# Homo sapiens SS18-like protein 2 (SS18L2)

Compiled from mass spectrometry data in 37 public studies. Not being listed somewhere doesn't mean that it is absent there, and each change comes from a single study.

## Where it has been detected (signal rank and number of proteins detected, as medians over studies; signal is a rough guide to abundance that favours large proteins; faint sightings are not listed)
• MO3.13 cells — no. 1400 of 2000 (1 study)
• MM.1S cells — no. 2900 of 4600 (1 study)
• mobilized peripheral blood CD34+ cells — no. 4100 of 8300 (1 study)
• T-ALL cells — no. 4000 of 7500 (1 study)
• leukemic stem/progenitor cells — no. 4200 of 7800 (1 study)
• HepG2 cells — no. 4400 of 8200 (1 study)
• HT-1080 cells — no. 4600 of 8200 (1 study)
• embryonic stem cells — no. 4300 of 7200 (1 study)
• mesenchymal stem cells — no. 4500 of 7500 (1 study)
• OPM-2 cells — no. 4900 of 8100 (1 study)
• MD55A3 cells — no. 4800 of 7700 (1 study)
• cancer cell lines — no. 4700 of 7300 (1 study)
• K562 cells — no. 4700 of 7000 (4 studies, 2700 to 5800)
• PANC-1 cells — no. 5300 of 7800 (1 study)
• lymphoma cell lines — no. 5700 of 9100 (1 study)
• LP-1 cells — no. 5500 of 8100 (1 study)
• iPSC-derived cardiomyocytes — no. 6800 of 11000 (1 study)

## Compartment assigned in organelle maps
• nucleus — U2OS cells, NCI-H1975 cells, NCI-H727 cells, HEK293 cells
• high-density nucleosol, including ribosome — HCC827 cells, MCF7 cells, NCI-H322 cells

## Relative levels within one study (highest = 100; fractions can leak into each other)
• haematopoietic and lymphoid cancer cell lines 100, esophagus cancer cell lines 78, prostate cancer cell lines 74, autonomic ganglia cancer cell lines 71, down to pleura cancer cell lines 27
• RPMI-8402 cells 100, Kasumi-9 cells 94, TMD5 cells 84, PF-382 cells 82, down to TALL-104 cells 34

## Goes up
• JNJ-64619178 plus indisulam (96 h) vs DMSO — human PSN1 pancreatic cancer cells — 1.6-fold (n=8)

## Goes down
• gefitinib-resistant HCC827/GR vs parental HCC827 — human HCC827 lung adenocarcinoma cells — quantified only in HCC827 parental (n=3)
• narciclasine (24 h) vs DMSO — human HMC3 microglial cells — 2.7-fold (n=3)
• Torin2 (24 h) vs DMSO — human HMC3 microglial cells — 2.3-fold (n=3)
• induced hepatocytes vs iPSCs, both control — induced hepatocytes differentiated from human iPSCs in culture vs human induced pluripotent stem cells — quantified only in iPSC control (n=5)
• Ngn2-induced neurons (18 days) vs hiPSCs — human hiPSC-derived Ngn2-induced neurons vs human hiPSCs — 2.9-fold (n=2)
• day 7 of neuronal induction vs undifferentiated iPSCs — human iPSC-derived cells carrying doxycycline-inducible NGN2, cultured feeder-free — quantified only in iPSC (n=3)
• day 14 of neuronal induction vs undifferentiated iPSCs — human iPSC-derived cells carrying doxycycline-inducible NGN2, cultured feeder-free — quantified only in iPSC (n=3)
• day 4 of differentiation vs day 0 iPSCs — human Ff-I01 iPSCs differentiated into hepatocyte-like cells in 2D culture — 1.5-fold (n=2)
• day 11 of differentiation vs day 0 iPSCs — human Ff-I01 iPSCs differentiated into hepatocyte-like cells in 2D culture — 1.5-fold (n=3)
• day 13 of differentiation vs day 0 iPSCs — human Ff-I01 iPSCs differentiated into hepatocyte-like cells in 2D culture — 2-fold (n=3)
• day 17 of differentiation vs day 0 iPSCs — human Ff-I01 iPSCs differentiated into hepatocyte-like cells in 2D culture — 2.1-fold (n=2)
• day 21 of differentiation vs day 0 iPSCs — human Ff-I01 iPSCs differentiated into hepatocyte-like cells in 2D culture — 3-fold (n=3)
• palbociclib (7 days) vs DMSO, in serum-containing medium — human MDA-MB-231 breast cancer cells — 1.6-fold (n=2)
• palbociclib (7 days) vs DMSO, serum-free medium for the last 24 h — human MDA-MB-231 breast cancer cells — 1.4-fold (n=3)
• E14 (1 µM, 18 h) vs DMSO — human MM.1S multiple myeloma cells — 1.9-fold (n=4)
• RMC-7977 (168 h) vs DMSO — human PANC-1 pancreatic cancer cells — 1.7-fold (n=3)
• JWJ-01-306 (5 days) vs DMSO — human pancreatic ductal adenocarcinoma cells — 4.1-fold (n=3)
• day 3 vs day 0 of neuronal induction, 2D culture — human ReNcell neural stem cells differentiated into neurons — 1.4-fold (n=2)
• day 8 vs day 0 of neuronal induction, 2D culture — human ReNcell neural stem cells differentiated into neurons — 1.4-fold (n=2)
• day 18 vs day 0 of neuronal induction, 2D culture — human ReNcell neural stem cells differentiated into neurons — 1.5-fold (n=2)
• MPP8 knockout vs non-targeting control — human SK-N-BE2 neuroblastoma cells expressing Cas9 — quantified only in NTC control (n=3)

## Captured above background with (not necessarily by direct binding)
• GFP-TRIB3 N-terminal deletion pull-down vs GFP alone — anti-GFP pull-downs from human HEK293T cells transiently expressing GFP-fusion proteins — 5.6-fold (n=3)